Title: Protein cargo of plasma extracellular vesicles from severe versus mild COVID-19 patients

Extracellular vesicles were isolated with a rapid nickel-based method from heparinised blood plasma of people hospitalised with laboratory-confirmed SARS-CoV-2 infection. Patients were graded severe or mild by WHO criteria, and most of the severe group were in intensive care. Equal numbers of particles from each patient were lysed, digested and analysed by label-free LC-MS/MS.

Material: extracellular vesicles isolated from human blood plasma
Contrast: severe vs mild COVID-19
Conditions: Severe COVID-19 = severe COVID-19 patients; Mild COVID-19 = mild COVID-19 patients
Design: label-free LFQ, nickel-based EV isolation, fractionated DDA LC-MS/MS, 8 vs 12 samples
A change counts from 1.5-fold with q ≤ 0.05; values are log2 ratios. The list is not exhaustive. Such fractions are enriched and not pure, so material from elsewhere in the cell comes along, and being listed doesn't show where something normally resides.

Of 257 proteins compared, 39 were higher and 29 lower in “Severe COVID-19” than in “Mild COVID-19”.

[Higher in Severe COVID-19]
{"gene_name": "SAA1", "accession": "P0DJI8", "log2_ratio": "+3.8"}
{"gene_name": "IGHV1-3", "accession": "A0A0C4DH29", "log2_ratio": "+2.5"}
{"gene_name": "DEFA3/DEFA1", "accession": "P59666", "log2_ratio": "+2.4"}
{"gene_name": "CFL1", "accession": "P23528", "log2_ratio": "+2.1"}
{"gene_name": "B2M", "accession": "P61769", "log2_ratio": "+2.1"}
{"gene_name": "CRP", "accession": "P02741", "log2_ratio": "+2.0"}
{"gene_name": "LYZ", "accession": "P61626", "log2_ratio": "+2.0"}
{"gene_name": "PRG4", "accession": "Q92954", "log2_ratio": "+1.9"}
{"gene_name": "CST3", "accession": "P01034", "log2_ratio": "+1.9"}
{"gene_name": "SFTPB", "accession": "P07988", "log2_ratio": "+1.7"}
{"gene_name": "LBP", "accession": "P18428", "log2_ratio": "+1.7"}
{"gene_name": "AGT", "accession": "Q53YY1", "log2_ratio": "+1.7"}
{"gene_name": "FCN3", "accession": "O75636", "log2_ratio": "+1.7"}
{"gene_name": "AZGP1", "accession": "P25311", "log2_ratio": "+1.7"}
{"gene_name": "FETUB", "accession": "Q9UGM5", "log2_ratio": "+1.5"}
{"gene_name": "IGFBP2", "accession": "P18065", "log2_ratio": "+1.5"}
{"gene_name": "CETP", "accession": "P11597", "log2_ratio": "+1.5"}
{"gene_name": "H1-2/H1-3", "accession": "P16403", "log2_ratio": "+1.4"}
{"gene_name": "PLTP", "accession": "P55058", "log2_ratio": "+1.4"}
{"gene_name": "CD14", "accession": "P08571", "log2_ratio": "+1.3"}
{"gene_name": "IGHV1-2", "accession": "P23083", "log2_ratio": "+1.3"}
{"gene_name": "IGHV3-72", "accession": "A0A0B4J1Y9", "log2_ratio": "+1.2"}
{"gene_name": "C5", "accession": "P01031", "log2_ratio": "+1.2"}
{"gene_name": "SERPINA3", "accession": "P01011", "log2_ratio": "+1.2"}
{"gene_name": "S100A9", "accession": "P06702", "log2_ratio": "+1.1"}
{"gene_name": "C1QB", "accession": "P02746", "log2_ratio": "+1.1"}
{"gene_name": "F13A1", "accession": "P00488", "log2_ratio": "+1.1"}
{"gene_name": "FGA", "accession": "P02671", "log2_ratio": "+1.1"}
{"gene_name": "SERPINA1", "accession": "P01009", "log2_ratio": "+1.0"}
{"gene_name": "C1QA", "accession": "P02745", "log2_ratio": "+1.0"}
{"gene_name": "C1QC", "accession": "P02747", "log2_ratio": "+0.9"}
{"gene_name": "SERPINF2", "accession": "P08697", "log2_ratio": "+0.9"}
{"gene_name": "C9", "accession": "P02748", "log2_ratio": "+0.8"}
{"gene_name": "ITIH4", "accession": "Q14624", "log2_ratio": "+0.8"}
{"gene_name": "CFHR1", "accession": "Q03591", "log2_ratio": "+0.7"}
{"gene_name": "IGHV", "accession": "A2KUC3", "log2_ratio": "+0.7"}
{"gene_name": "SERPINF1", "accession": "P36955", "log2_ratio": "+0.7"}
{"gene_name": "DKFZp686G11190", "accession": "Q6MZQ6", "log2_ratio": "+0.7"}
{"gene_name": "FGG", "accession": "P02679", "log2_ratio": "+0.6"}

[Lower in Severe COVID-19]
{"id": "LPA", "protein_id": "Q1HP67", "log2_ratio": -5.0}
{"id": "A2NB46", "protein_id": "A2NB46", "log2_ratio": -2.9}
{"id": "Q9P1C5", "protein_id": "Q9P1C5", "log2_ratio": -2.7}
{"id": "CFP", "protein_id": "P27918", "log2_ratio": -2.6}
{"id": "B4E1B2", "protein_id": "B4E1B2", "log2_ratio": -2.4}
{"id": "KNG1", "protein_id": "P01042", "log2_ratio": -2.1}
{"id": "F10", "protein_id": "P00742", "log2_ratio": -2.1}
{"id": "THBS1", "protein_id": "P07996", "log2_ratio": -2.1}
{"id": "A2NB45", "protein_id": "A2NB45", "log2_ratio": -2.0}
{"id": "IGFALS", "protein_id": "P35858", "log2_ratio": -2.0}
{"id": "CD5L", "protein_id": "O43866", "log2_ratio": -1.6}
{"id": "IGKV1-17", "protein_id": "P01599", "log2_ratio": -1.6}
{"id": "IGKV1-5", "protein_id": "P01602", "log2_ratio": -1.5}
{"id": "ECM1", "protein_id": "Q16610", "log2_ratio": -1.5}
{"id": "HPR", "protein_id": "P00739", "log2_ratio": -1.5}
{"id": "A0A0X9TDD0", "protein_id": "A0A0X9TDD0", "log2_ratio": -1.4}
{"id": "B1N7B8", "protein_id": "B1N7B8", "log2_ratio": -1.4}
{"id": "Q9UL88", "protein_id": "Q9UL88", "log2_ratio": -1.4}
{"id": "PF4", "protein_id": "P02776", "log2_ratio": -1.4}
{"id": "PGLYRP2", "protein_id": "Q96PD5", "log2_ratio": -1.2}
{"id": "KLKB1", "protein_id": "P03952", "log2_ratio": -1.1}
{"id": "AMBP", "protein_id": "P02760", "log2_ratio": -0.8}
{"id": "APOH", "protein_id": "P02749", "log2_ratio": -0.8}
{"id": "PON1", "protein_id": "P27169", "log2_ratio": -0.8}
{"id": "F2", "protein_id": "P00734", "log2_ratio": -0.8}
{"id": "VTN", "protein_id": "P04004", "log2_ratio": -0.7}
{"id": "TF", "protein_id": "P02787", "log2_ratio": -0.7}
{"id": "SELENOP", "protein_id": "P49908", "log2_ratio": -0.7}
{"id": "PLG", "protein_id": "P00747", "log2_ratio": -0.7}

The rise of serum amyloid A-1, C-reactive protein, lipopolysaccharide-binding protein and alpha-1-antichymotrypsin in severe cases matches the systemic acute-phase response, and complement C5 and C1q are also higher. Kininogen-1, coagulation factor X, prothrombin, plasma kallikrein and properdin are lower, which fits consumption of contact, coagulation and alternative-complement factors. The isolation also pulls down soluble plasma proteins and lipoproteins, so much of this reflects plasma composition rather than true vesicle cargo; lipoprotein(a) levels are largely inherited and vary widely between people.